**SM 18:1;O2/24:6**

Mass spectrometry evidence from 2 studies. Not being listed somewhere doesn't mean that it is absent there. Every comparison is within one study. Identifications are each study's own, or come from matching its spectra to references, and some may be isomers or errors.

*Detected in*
blood serum (Mus musculus); 1 study
blood plasma (Mus musculus); 1 study

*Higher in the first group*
blood plasma of male C57BL/6 mice | high-fat diet for 10 weeks vs chow diet, both in adult mice | 3x (n=10)